Succinimide

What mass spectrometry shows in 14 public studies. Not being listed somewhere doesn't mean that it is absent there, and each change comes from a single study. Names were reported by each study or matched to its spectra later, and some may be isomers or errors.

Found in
blood plasma (Homo sapiens)  6 studies
feces (Homo sapiens)  2 studies
urine (Homo sapiens)  2 studies
blood serum (Homo sapiens)  1 study
blood serum (Homo sapiens with Plasmodium falciparum)  1 study
liver (Homo sapiens)  1 study
cecal contents (Mus musculus)  1 study
cecal contents (Mus musculus with Clostridioides difficile)  1 study
feces (Mus musculus)  1 study
colon contents (Mus musculus)  1 study
cultured cells (Toxoplasma gondii)  1 study

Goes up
Plasmodium falciparum malaria vs before infection [serum of children]: 1.5x (n=99)

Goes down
30 h after C. difficile challenge vs before challenge [cecal content of cefoperazone-treated adult C57BL/6 mice]: 2.7x (n=7)